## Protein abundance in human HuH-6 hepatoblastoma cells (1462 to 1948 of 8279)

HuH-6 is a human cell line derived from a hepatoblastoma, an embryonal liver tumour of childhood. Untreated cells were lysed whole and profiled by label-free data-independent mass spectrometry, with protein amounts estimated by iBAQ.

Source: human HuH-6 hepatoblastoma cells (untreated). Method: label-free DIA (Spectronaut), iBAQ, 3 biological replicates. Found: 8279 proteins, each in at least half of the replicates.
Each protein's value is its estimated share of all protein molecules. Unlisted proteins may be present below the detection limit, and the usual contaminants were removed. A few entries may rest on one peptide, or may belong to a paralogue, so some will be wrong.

Symbol,Protein name,Share (ppm)
MYH11,Myosin-11,61
COPS2,COP9 signalosome complex subunit 2,60
UBL5,Ubiquitin-like protein 5,60
PGRMC1,Membrane-associated progesterone receptor component 1,60
ACSL1,Long-chain-fatty-acid--CoA ligase 1,60
VRK1,Serine/threonine-protein kinase VRK1,60
SLX9,Ribosome biogenesis protein SLX9 homolog,60
SVBP,Small vasohibin-binding protein,60
SRP54,Signal recognition particle subunit SRP54,60
NAGK,N-acetyl-D-glucosamine kinase,60
COX7A2L,"Cytochrome c oxidase subunit 7A2-like, mitochondrial",60
DFFA,DNA fragmentation factor subunit alpha,60
LIN7A,Protein lin-7 homolog A,60
NDUFA5,NADH dehydrogenase [ubiquinone] 1 alpha subcomplex subunit 5,60
NCLN,BOS complex subunit NCLN,60
NAA10,N-alpha-acetyltransferase 10,60
PDIA5,Protein disulfide-isomerase A5,60
JUP,Junction plakoglobin,60
GRSF1,G-rich sequence factor 1,60
PTGES2,Prostaglandin E synthase 2,59
UGGT1,UDP-glucose:glycoprotein glucosyltransferase 1,59
ZC3H15,Zinc finger CCCH domain-containing protein 15,59
GATD1,Glutamine amidotransferase-like class 1 domain-containing protein 1,59
MTHFD2,"Bifunctional methylenetetrahydrofolate dehydrogenase/cyclohydrolase, mitochondrial",59
HEXB,Beta-hexosaminidase subunit beta,59
DNAJA2,DnaJ homolog subfamily A member 2,59
CWC15,Spliceosome-associated protein CWC15 homolog,59
ADAR,Double-stranded RNA-specific adenosine deaminase,59
MSI2,RNA-binding protein Musashi homolog 2,59
TRMT6,tRNA (adenine(58)-N(1))-methyltransferase non-catalytic subunit TRM6,59
DDX56,Probable ATP-dependent RNA helicase DDX56,59
SCAMP2,Secretory carrier-associated membrane protein 2,59
RBPMS,RNA-binding protein with multiple splicing,59
EFCAB13,EF-hand calcium-binding domain-containing protein 13,58
RRS1,Ribosome biogenesis regulatory protein homolog,58
DNM2,Dynamin-2,58
CIRBP,Cold-inducible RNA-binding protein,58
PNO1,RNA-binding protein PNO1,58
SCFD1,Sec1 family domain-containing protein 1,58
MRPS21,Small ribosomal subunit protein bS21m,58
MRPL4,Large ribosomal subunit protein uL4m,58
BASP1,Brain acid soluble protein 1,58
HNRNPUL2,Heterogeneous nuclear ribonucleoprotein U-like protein 2,58
FAF2,FAS-associated factor 2,58
COA3,"Cytochrome c oxidase assembly factor 3 homolog, mitochondrial",58
RAP1A,Ras-related protein Rap-1A,58
SAE1,SUMO-activating enzyme subunit 1,58
MTDH,Protein LYRIC,58
ADPRS,ADP-ribosylhydrolase ARH3,58
TRIP13,Pachytene checkpoint protein 2 homolog,58
NCBP2,Nuclear cap-binding protein subunit 2,58
LZIC,Protein LZIC,58
EXOSC6,Exosome complex component MTR3,58
POFUT1,GDP-fucose protein O-fucosyltransferase 1,57
SRP72,Signal recognition particle subunit SRP72,57
RIC8A,Chaperone Ric-8A,57
PRPF4,U4/U6 small nuclear ribonucleoprotein Prp4,57
PTBP3,Polypyrimidine tract-binding protein 3,57
NADK2,"NAD kinase 2, mitochondrial",57
CYB5B,Cytochrome b5 type B,57
NDUFA6,NADH dehydrogenase [ubiquinone] 1 alpha subcomplex subunit 6,57
DECR1,"2,4-dienoyl-CoA reductase [(3E)-enoyl-CoA-producing], mitochondrial",57
MKI67,Proliferation marker protein Ki-67,57
GIPC1,PDZ domain-containing protein GIPC1,57
ACTR1B,Beta-centractin,57
SMNDC1,Survival of motor neuron-related-splicing factor 30,57
SPR,Sepiapterin reductase,57
NUFIP2,FMR1-interacting protein NUFIP2,57
FAHD2A,"Oxaloacetate tautomerase FAHD2A, mitochondrial",57
MRPS27,Small ribosomal subunit protein mS27,57
MRPL49,Large ribosomal subunit protein mL49,57
MYO1B,Unconventional myosin-Ib,57
CSNK1A1,Casein kinase I isoform alpha,56
PRKAR2A,cAMP-dependent protein kinase type II-alpha regulatory subunit,56
PHLDA2,Pleckstrin homology-like domain family A member 2,56
NDUFS1,"NADH-ubiquinone oxidoreductase 75 kDa subunit, mitochondrial",56
UBE2E3,Ubiquitin-conjugating enzyme E2 E3,56
UBXN1,UBX domain-containing protein 1,56
TPR,Nucleoprotein TPR,56
PSMD5,26S proteasome non-ATPase regulatory subunit 5,56
ALDH6A1,"Methylmalonate-semialdehyde/malonate-semialdehyde dehydrogenase [acylating], mitochondrial",56
UTP18,U3 small nucleolar RNA-associated protein 18 homolog,56
ARF6,ADP-ribosylation factor 6,56
CKAP5,Cytoskeleton-associated protein 5,56
SCAMP3,Secretory carrier-associated membrane protein 3,56
PES1,Pescadillo homolog,56
TMEM97,Sigma intracellular receptor 2,56
KIF2C,Kinesin-like protein KIF2C,56
MTREX,Exosome RNA helicase MTR4,56
PSMG1,Proteasome assembly chaperone 1,56
PPP1R8,Nuclear inhibitor of protein phosphatase 1,56
HSP90AB4P,Putative heat shock protein HSP 90-beta 4,56
SORD,Sorbitol dehydrogenase,56
OXSR1,Serine/threonine-protein kinase OSR1,56
ARL8B,ADP-ribosylation factor-like protein 8B,56
MRPL16,Large ribosomal subunit protein uL16m,56
TSFM,"Elongation factor Ts, mitochondrial",56
DDX19A,ATP-dependent RNA helicase DDX19A,55
SMC3,Structural maintenance of chromosomes protein 3,55
CNPY3,Protein canopy homolog 3,55
UBLCP1,Ubiquitin-like domain-containing CTD phosphatase 1,55
LIN7C,Protein lin-7 homolog C,55
NUP35,Nucleoporin NUP35,55
QNG1,Queuosine 5'-phosphate N-glycosylase/hydrolase,55
MAP1LC3A,Microtubule-associated protein 1 light chain 3 alpha,55
GOSR2,Golgi SNAP receptor complex member 2,55
SEC13,Protein SEC13 homolog,55
MRPS11,Small ribosomal subunit protein uS11m,55
CERS2,Ceramide synthase 2,55
MAD2L1,Mitotic spindle assembly checkpoint protein MAD2A,55
MRPL37,Large ribosomal subunit protein mL37,55
CRTAP,Cartilage-associated protein,55
PPT2,Lysosomal thioesterase PPT2,55
TMEM128,Transmembrane protein 128,55
ZNF593,Zinc finger protein 593,55
CGN,Cingulin,55
PFDN1,Prefoldin subunit 1,55
ABHD11,sn-1-specific diacylglycerol lipase ABHD11,55
GGT1,Glutathione hydrolase 1 proenzyme,55
DNAJC11,DnaJ homolog subfamily C member 11,55
DPP3,Dipeptidyl peptidase 3,55
CAPG,Macrophage-capping protein,55
DIAPH1,Protein diaphanous homolog 1,55
WDR12,Ribosome biogenesis protein WDR12,54
RPL7L1,Ribosomal protein uL30-like,54
SART3,"Spliceosome associated factor 3, U4/U6 recycling protein",54
CBFB,Core-binding factor subunit beta,54
CTBP2,C-terminal-binding protein 2,54
DNAJA3,"DnaJ homolog subfamily A member 3, mitochondrial",54
PRPF40A,Pre-mRNA-processing factor 40 homolog A,54
FXR2,RNA-binding protein FXR2,54
PYCR2,Pyrroline-5-carboxylate reductase 2,54
ALDH1A2,Retinal dehydrogenase 2,54
MSH6,DNA mismatch repair protein Msh6,54
MRPS16,Small ribosomal subunit protein bS16m,54
GMPPA,Mannose-1-phosphate guanylyltransferase regulatory subunit alpha,54
RBM17,Splicing factor 45,54
CLPX,"ATP-dependent clpX-like chaperone, mitochondrial",53
COPS4,COP9 signalosome complex subunit 4,53
PRPF6,Pre-mRNA-processing factor 6,53
HNRNPUL1,Heterogeneous nuclear ribonucleoprotein U-like protein 1,53
MIPEP,Mitochondrial intermediate peptidase,53
BAG3,BAG family molecular chaperone regulator 3,53
PALS2,Protein PALS2,53
ACBD3,Golgi resident protein GCP60,53
GNAI3,Guanine nucleotide-binding protein G(i) subunit alpha-3,53
MRPL46,Large ribosomal subunit protein mL46,53
PYGL,"Glycogen phosphorylase, liver form",53
EIF2B4,Translation initiation factor eIF2B subunit delta,53
MRPL47,Large ribosomal subunit protein uL29m,53
TOLLIP,Toll-interacting protein,53
SUPT6H,Transcription elongation factor SPT6,53
PDLIM7,PDZ and LIM domain protein 7,53
TRAPPC1,Trafficking protein particle complex subunit 1,53
UBFD1,Ubiquitin domain-containing protein UBFD1,53
STX3,Syntaxin-3,53
PDE12,"2',5'-phosphodiesterase 12",53
EXOSC4,Exosome complex component RRP41,53
COPS6,COP9 signalosome complex subunit 6,53
ATP5F1D,"ATP synthase F(1) complex subunit delta, mitochondrial",53
NSA2,Ribosome biogenesis protein NSA2 homolog,53
SEC61A2,Protein transport protein Sec61 subunit alpha isoform 2,53
POLR2H,"DNA-directed RNA polymerases I, II, and III subunit RPABC3",53
CHMP1A,Charged multivesicular body protein 1a,53
UTP14A,U3 small nucleolar RNA-associated protein 14 homolog A,52
CCDC86,Coiled-coil domain-containing protein 86,52
RFC5,Replication factor C subunit 5,52
GFUS,GDP-L-fucose synthase,52
MRPS33,Small ribosomal subunit protein mS33,52
TMEM205,Transmembrane protein 205,52
LAMP2,Lysosome-associated membrane glycoprotein 2,52
SRPRA,Signal recognition particle receptor subunit alpha,52
HMBS,Porphobilinogen deaminase,52
NOMO2,BOS complex subunit NOMO2,52
MRPL38,Large ribosomal subunit protein mL38,52
CDK2,Cyclin-dependent kinase 2,52
CDH2,Cadherin-2,52
PPHLN1,Periphilin-1,52
CISD1,CDGSH iron-sulfur domain-containing protein 1,52
LETM1,Mitochondrial proton/calcium exchanger protein,52
NCEH1,Neutral cholesterol ester hydrolase 1,52
MRPL45,Large ribosomal subunit protein mL45,52
BIN1,Myc box-dependent-interacting protein 1,52
ECPAS,Proteasome adapter and scaffold protein ECM29,52
MRPS18B,Small ribosomal subunit protein mS40,51
LBR,Delta(14)-sterol reductase LBR,51
PSAP,Prosaposin,51
POLR2E,"DNA-directed RNA polymerases I, II, and III subunit RPABC1",51
CRK,Adapter molecule crk,51
LACTB2,Endoribonuclease LACTB2,51
TWF1,Twinfilin-1,51
MRPS35,Small ribosomal subunit protein mS35,51
PTPA,Serine/threonine-protein phosphatase 2A activator,51
GRWD1,Glutamate-rich WD repeat-containing protein 1,51
PPCS,Phosphopantothenate--cysteine ligase,51
PSME2,Proteasome activator complex subunit 2,51
MRFAP1,MORF4 family-associated protein 1,51
SMARCA5,SWI/SNF-related matrix-associated actin-dependent regulator of chromatin subfamily A member 5,51
TOMM20,Mitochondrial import receptor subunit TOM20 homolog,51
ECH1,"Delta(3,5)-Delta(2,4)-dienoyl-CoA isomerase, mitochondrial",50
TTC1,Tetratricopeptide repeat protein 1,50
TMEM256,Transmembrane protein 256,50
PRTFDC1,Phosphoribosyltransferase domain-containing protein 1,50
AGK,"Acylglycerol kinase, mitochondrial",50
DIABLO,Diablo IAP-binding mitochondrial protein,50
GCHFR,GTP cyclohydrolase 1 feedback regulatory protein,50
EMC2,ER membrane protein complex subunit 2,50
SMAP,Small acidic protein,50
LANCL1,Glutathione S-transferase LANCL1,50
DTNBP1,Dysbindin,50
NSL1,Kinetochore-associated protein NSL1 homolog,50
NDUFA2,NADH dehydrogenase [ubiquinone] 1 alpha subcomplex subunit 2,50
OGDH,2-oxoglutarate dehydrogenase complex component E1,50
SRRM2,Serine/arginine repetitive matrix protein 2,50
COASY,Bifunctional coenzyme A synthase,50
PIN4,Peptidyl-prolyl cis-trans isomerase NIMA-interacting 4,50
PRPS2,Ribose-phosphate pyrophosphokinase 2,50
RTCA,RNA 3'-terminal phosphate cyclase,50
RNF114,E3 ubiquitin-protein ligase RNF114,50
FIP1L1,Pre-mRNA 3'-end-processing factor FIP1,50
ZC3HAV1,Zinc finger CCCH-type antiviral protein 1,50
TOE1,Target of EGR1 protein 1,50
TRIM11,E3 ubiquitin-protein ligase TRIM11,50
WDR5,WD repeat-containing protein 5,50
HNRNPH2,Heterogeneous nuclear ribonucleoprotein H2,50
CDCA3,Cell division cycle-associated protein 3,50
SAMM50,Sorting and assembly machinery component 50 homolog,50
PCYT2,Ethanolamine-phosphate cytidylyltransferase,50
EIF2B1,Translation initiation factor eIF2B subunit alpha,49
ARL6IP5,PRA1 family protein 3,49
ENOPH1,Enolase-phosphatase E1,49
ADI1,Acireductone dioxygenase,49
SAFB,Scaffold attachment factor B1,49
DDX23,Probable ATP-dependent RNA helicase DDX23,49
AASDHPPT,L-aminoadipate-semialdehyde dehydrogenase-phosphopantetheinyl transferase,49
FAM114A1,Protein NOXP20,49
SLC25A10,Mitochondrial dicarboxylate carrier,49
PLPBP,Pyridoxal phosphate homeostasis protein,49
HINT2,Adenosine 5'-monophosphoramidase HINT2,49
MRPS9,Small ribosomal subunit protein uS9m,49
TIMM50,Mitochondrial import inner membrane translocase subunit TIM50,49
CCDC47,PAT complex subunit CCDC47,49
EIF1AD,Probable RNA-binding protein EIF1AD,49
UBQLN1,Ubiquilin-1,49
TUBG1,Tubulin gamma-1 chain,49
IKBIP,Inhibitor of nuclear factor kappa-B kinase-interacting protein,49
AIFM2,Ferroptosis suppressor protein 1,49
SRP19,Signal recognition particle 19 kDa protein,49
TIMM23,Mitochondrial import inner membrane translocase subunit Tim23,49
DNMT3A,DNA (cytosine-5)-methyltransferase 3A,49
PRPF3,U4/U6 small nuclear ribonucleoprotein Prp3,49
RGN,Regucalcin,49
IK,Protein Red,49
PRRC1,Protein PRRC1,49
GCLC,Glutamate--cysteine ligase catalytic subunit,49
NUDT2,Bis(5'-nucleosyl)-tetraphosphatase [asymmetrical],48
MTX2,Metaxin-2,48
CHERP,Calcium homeostasis endoplasmic reticulum protein,48
MRPL50,Large ribosomal subunit protein mL50,48
MRPS2,Small ribosomal subunit protein uS2m,48
SMARCC1,SWI/SNF complex subunit SMARCC1,48
UCK2,Uridine-cytidine kinase 2,48
NDUFB9,NADH dehydrogenase [ubiquinone] 1 beta subcomplex subunit 9,48
ME2,"NAD-dependent malic enzyme, mitochondrial",48
CD2AP,CD2-associated protein,48
RFC2,Replication factor C subunit 2,48
PLOD3,Multifunctional procollagen lysine hydroxylase and glycosyltransferase LH3,48
NOC2L,Nucleolar complex protein 2 homolog,48
CTSC,Dipeptidyl peptidase 1,48
DAB2,Disabled homolog 2,48
NCOA5,Nuclear receptor coactivator 5,48
MAP2K2,Dual specificity mitogen-activated protein kinase kinase 2,48
RRM1,Ribonucleoside-diphosphate reductase large subunit,48
NDUFA12,NADH dehydrogenase [ubiquinone] 1 alpha subcomplex subunit 12,48
COX6B1,Cytochrome c oxidase subunit 6B1,48
NDUFS2,"NADH dehydrogenase [ubiquinone] iron-sulfur protein 2, mitochondrial",48
FHL2,Four and a half LIM domains protein 2,48
DTD1,D-aminoacyl-tRNA deacylase 1,47
BAIAP2L1,BAR/IMD domain-containing adapter protein 2-like 1,47
TMEM214,Transmembrane protein 214,47
NELFE,Negative elongation factor E,47
RBBP7,Histone-binding protein RBBP7,47
PLAA,Phospholipase A-2-activating protein,47
NDUFB3,NADH dehydrogenase [ubiquinone] 1 beta subcomplex subunit 3,47
PTPN1,Tyrosine-protein phosphatase non-receptor type 1,47
MAT1A,S-adenosylmethionine synthase isoform type-1,47
ITGA6,Integrin alpha-6,47
SPINT1,Kunitz-type protease inhibitor 1,47
CPOX,"Oxygen-dependent coproporphyrinogen-III oxidase, mitochondrial",47
LAD1,Ladinin-1,47
ABHD14B,Putative protein-lysine deacylase ABHD14B,47
VASP,Vasodilator-stimulated phosphoprotein,47
GSTM1,Glutathione S-transferase Mu 1,47
ACOT9,"Acyl-coenzyme A thioesterase 9, mitochondrial",47
DCTN1,Dynactin subunit 1,47
RRP1B,Ribosomal RNA processing protein 1 homolog B,47
SLC35A4,SLC35A4 upstream open reading frame protein,47
TTC9C,Tetratricopeptide repeat protein 9C,47
PELP1,"Proline-, glutamic acid- and leucine-rich protein 1",47
FAM151A,Protein FAM151A,47
NDUFA9,"NADH dehydrogenase [ubiquinone] 1 alpha subcomplex subunit 9, mitochondrial",47
NCK1,SH2/SH3 adapter protein NCK1,47
CEPT1,Choline/ethanolaminephosphotransferase 1,47
ACADS,"Short-chain specific acyl-CoA dehydrogenase, mitochondrial",47
DLG1,Disks large homolog 1,47
FAM98A,Protein FAM98A,47
ARFGAP2,ADP-ribosylation factor GTPase-activating protein 2,47
MGAT1,"Alpha-1,3-mannosyl-glycoprotein 2-beta-N-acetylglucosaminyltransferase",46
FAH,Fumarylacetoacetase,46
IST1,IST1 homolog,46
TECR,Very-long-chain enoyl-CoA reductase,46
B4GALT1,"Beta-1,4-galactosyltransferase 1",46
CDK11B,Cyclin-dependent kinase 11B,46
BYSL,Bystin,46
MRRF,"Ribosome-recycling factor, mitochondrial",46
AIP,AH receptor-interacting protein,46
ILKAP,Integrin-linked kinase-associated serine/threonine phosphatase 2C,46
NOB1,RNA-binding protein NOB1,46
GLB1,Beta-galactosidase,46
MRPS18A,Large ribosomal subunit protein mL66,46
ACOT1,Acyl-coenzyme A thioesterase 1,46
THOC3,THO complex subunit 3,46
SYPL1,Synaptophysin-like protein 1,46
PRRC2C,Protein PRRC2C,46
GADD45GIP1,Large ribosomal subunit protein mL64,46
GM2A,Ganglioside GM2 activator,46
MRPL18,Large ribosomal subunit protein uL18m,46
DYNC1I2,Cytoplasmic dynein 1 intermediate chain 2,46
DHFR,Dihydrofolate reductase,46
KRR1,KRR1 small subunit processome component homolog,46
MSI1,RNA-binding protein Musashi homolog 1,46
IGBP1,Immunoglobulin-binding protein 1,46
RBM25,RNA-binding protein 25,46
ERLIN1,Erlin-1,46
MOB1B,MOB kinase activator 1B,46
GNL1,Guanine nucleotide-binding protein-like 1,45
METTL1,tRNA (guanine-N(7)-)-methyltransferase,45
RPA1,Replication protein A 70 kDa DNA-binding subunit,45
SNAP29,Synaptosomal-associated protein 29,45
USP10,Ubiquitin carboxyl-terminal hydrolase 10,45
MRPL19,Large ribosomal subunit protein bL19m,45
CSTF1,Cleavage stimulation factor subunit 1,45
GNPNAT1,Glucosamine 6-phosphate N-acetyltransferase,45
ZMPSTE24,CAAX prenyl protease 1 homolog,45
EMC1,ER membrane protein complex subunit 1,45
RHOG,Rho-related GTP-binding protein RhoG,45
VPS35,Vacuolar protein sorting-associated protein 35,45
CCDC12,Coiled-coil domain-containing protein 12,45
GALNT2,Polypeptide N-acetylgalactosaminyltransferase 2,45
KTN1,Kinectin,45
MCCC2,"Methylcrotonoyl-CoA carboxylase beta chain, mitochondrial",45
MAGT1,Dolichyl-diphosphooligosaccharide--protein glycosyltransferase subunit MAGT1,45
JMJD6,Bifunctional arginine demethylase and lysyl-hydroxylase JMJD6,45
RBPMS2,RNA-binding protein with multiple splicing 2,45
CSK,Tyrosine-protein kinase CSK,45
GLRX,Glutaredoxin-1,45
POLR2B,DNA-directed RNA polymerase II subunit RPB2,45
SEPTIN10,Septin-10,44
MRPL28,Large ribosomal subunit protein bL28m,44
HEXIM1,Protein HEXIM1,44
YAP1,Transcriptional coactivator YAP1,44
NOP53,Ribosome biogenesis protein NOP53,44
CKM,Creatine kinase M-type,44
MYL3,Myosin light chain 3,44
DCXR,L-xylulose reductase,44
ZFR,Zinc finger RNA-binding protein,44
CDC73,Parafibromin,44
YES1,Tyrosine-protein kinase Yes,44
MRPS25,Small ribosomal subunit protein mS25,44
SALL2,Sal-like protein 2,44
LYAR,Cell growth-regulating nucleolar protein,44
NAPG,Gamma-soluble NSF attachment protein,44
RCN2,Reticulocalbin-2,44
DCTN3,Dynactin subunit 3,44
ARL2,ADP-ribosylation factor-like protein 2,44
HDHD5,Haloacid dehalogenase-like hydrolase domain-containing 5,44
MRPL40,Large ribosomal subunit protein mL40,44
SMC1A,Structural maintenance of chromosomes protein 1A,44
DRAP1,Dr1-associated corepressor,44
CDC123,Translation initiation factor eIF2 assembly protein,44
EEA1,Early endosome antigen 1,44
HGS,Hepatocyte growth factor-regulated tyrosine kinase substrate,43
TGFBR2,TGF-beta receptor type-2,43
SMC4,Structural maintenance of chromosomes protein 4,43
LYRM7,Complex III assembly factor LYRM7,43
UBE2H,Ubiquitin-conjugating enzyme E2 H,43
WDR18,WD repeat-containing protein 18,43
GNAI1,Guanine nucleotide-binding protein G(i) subunit alpha-1,43
CCAR2,Cell cycle and apoptosis regulator protein 2,43
PTCD3,Small ribosomal subunit protein mS39,43
ATAD3B,ATPase family AAA domain-containing protein 3B,43
TSG101,Tumor susceptibility gene 101 protein,43
TBC1D15,TBC1 domain family member 15,43
S100A14,Protein S100-A14,43
PEG10,Retrotransposon-derived protein PEG10,43
GOLT1B,Vesicle transport protein GOT1B,43
LSM12,Protein LSM12,43
GHITM,Growth hormone-inducible transmembrane protein,43
TRIM25,E3 ubiquitin/ISG15 ligase TRIM25,43
CBX1,Chromobox protein homolog 1,43
CYP51A1,Lanosterol 14-alpha demethylase,43
CIAPIN1,Anamorsin,43
ARPC1A,Actin-related protein 2/3 complex subunit 1A,43
GMNN,Geminin,43
GNL2,Nucleolar GTP-binding protein 2,42
PPP1R12A,Protein phosphatase 1 regulatory subunit 12A,42
SH3GLB1,Endophilin-B1,42
TPP2,Tripeptidyl-peptidase 2,42
PGM2,Phosphopentomutase,42
ARSL,Arylsulfatase L,42
EHD3,EH domain-containing protein 3,42
UBE2A,Ubiquitin-conjugating enzyme E2 A,42
PPP6C,Serine/threonine-protein phosphatase 6 catalytic subunit,42
RHOC,Rho-related GTP-binding protein RhoC,42
PEF1,Peflin,42
SNRNP27,U4/U6.U5 small nuclear ribonucleoprotein 27 kDa protein,42
LAMTOR1,Ragulator complex protein LAMTOR1,42
SEC23A,Protein transport protein Sec23A,42
THYN1,Thymocyte nuclear protein 1,42
MRE11,Double-strand break repair protein MRE11,42
CCAR1,Cell division cycle and apoptosis regulator protein 1,42
PPAT,Amidophosphoribosyltransferase,41
RPRD1A,Regulation of nuclear pre-mRNA domain-containing protein 1A,41
SDHA,"Succinate dehydrogenase [ubiquinone] flavoprotein subunit, mitochondrial",41
NOL6,Nucleolar protein 6,41
MRPL39,Large ribosomal subunit protein mL39,41
LIG3,DNA ligase 3,41
MRPS26,Small ribosomal subunit protein mS26,41
PIP4K2C,Phosphatidylinositol 5-phosphate 4-kinase type-2 gamma,41
CHD4,Chromodomain-helicase-DNA-binding protein 4,41
PPP1R14B,Protein phosphatase 1 regulatory subunit 14B,41
CCNB1,G2/mitotic-specific cyclin-B1,41
CZIB,CXXC motif containing zinc binding protein,41
CDC34,Ubiquitin-conjugating enzyme E2 R1,41
YARS2,"Tyrosine--tRNA ligase, mitochondrial",41
PAK1,Serine/threonine-protein kinase PAK 1,41
NDRG3,Protein NDRG3,41
NACAD,NAC-alpha domain-containing protein 1,41
PUM3,Pumilio homolog 3,41
AHNAK2,Protein AHNAK2,41
PPP2R2A,Serine/threonine-protein phosphatase 2A 55 kDa regulatory subunit B alpha isoform,41
LUC7L3,Luc7-like protein 3,41
ROMO1,Reactive oxygen species modulator 1,41
EXOSC1,Exosome complex component CSL4,41
SF3B4,Splicing factor 3B subunit 4,41
METAP2,Methionine aminopeptidase 2,41
STARD10,START domain-containing protein 10,40
LYRM4,LYR motif-containing protein 4,40
DCPS,m7GpppX diphosphatase,40
CLDN6,Claudin-6,40
NDUFAF2,NADH dehydrogenase [ubiquinone] 1 alpha subcomplex assembly factor 2,40
HCCS,Holocytochrome c-type synthase,40
CHMP2A,Charged multivesicular body protein 2a,40
MAL2,Protein MAL2,40
MRPL12,Large ribosomal subunit protein bL12m,40
THEM6,Protein THEM6,40
ATG3,Ubiquitin-like-conjugating enzyme ATG3,40
EXOSC2,Exosome complex component RRP4,40
SNRPF,Small nuclear ribonucleoprotein F,40
ACIN1,Apoptotic chromatin condensation inducer in the nucleus,40
VAMP2,Vesicle-associated membrane protein 2,40
AKAP17A,A-kinase anchor protein 17A,40
AP2A1,AP-2 complex subunit alpha-1,40
LMO7,LIM domain only protein 7,40
TCOF1,Treacle protein,40
DDX54,ATP-dependent RNA helicase DDX54,40
BCAS2,Pre-mRNA-splicing factor SPF27,40
EPPK1,Epiplakin,40
SSU72,RNA polymerase II subunit A C-terminal domain phosphatase SSU72,40
DCTD,Deoxycytidylate deaminase,40
HMGCL,"Hydroxymethylglutaryl-CoA lyase, mitochondrial",40
GTF3C5,General transcription factor 3C polypeptide 5,40
NT5C2,Cytosolic purine 5'-nucleotidase,39
SMAP1,Stromal membrane-associated protein 1,39
CUL1,Cullin-1,39
MT-ATP8,ATP synthase F(0) complex subunit 8,39
POLR1C,DNA-directed RNA polymerases I and III subunit RPAC1,39
OSBP,Oxysterol-binding protein 1,39
PITHD1,PITH domain-containing protein 1,39
NXN,Nucleoredoxin,39
UBAP2,Ubiquitin-associated protein 2,39
PPP4C,Serine/threonine-protein phosphatase 4 catalytic subunit,39
RRP12,RRP12-like protein,39
ATP6AP2,Renin receptor,39
PC,"Pyruvate carboxylase, mitochondrial",39
OXA1L,Mitochondrial inner membrane protein OXA1L,39
ELAC2,Zinc phosphodiesterase ELAC protein 2,39